CELE_Y37A1B.17 (SH3 domain-containing GRB2-like protein) in Caenorhabditis elegans

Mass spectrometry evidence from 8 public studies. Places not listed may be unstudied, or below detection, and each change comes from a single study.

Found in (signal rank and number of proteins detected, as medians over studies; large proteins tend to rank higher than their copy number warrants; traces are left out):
- young adult; #1700 of 5200 (2 studies, 1100 to 2200)
- dauer larva; #1900 of 3100 (1 study)
- whole organism; #2700 of 4500 (1 study)
- whole body; #3200 of 5100 (2 studies, 3100 to 3300)

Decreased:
- soluble fraction of lysate from non-synchronized hsp-17 deletion Caenorhabditis elegans heated at 37 °C | added Hsp17 vs no added chaperone | 1.6× (n=4)
- insoluble fraction of lysate from non-synchronized hsp-17 deletion Caenorhabditis elegans heated at 37 °C | added Sip1 vs no added chaperone | 2.4× (n=4)

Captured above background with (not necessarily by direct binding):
- streptavidin pull-downs of biotinylated proteins from whole Caenorhabditis elegans animals | DAF-16::TurboID pull-down vs control line pull-down, wild-type background | 87× (n=3)
- streptavidin pull-downs of biotinylated proteins from whole Caenorhabditis elegans animals | DAF-16::TurboID pull-down in daf-2(e1370) vs control line pull-down | 64× (n=3)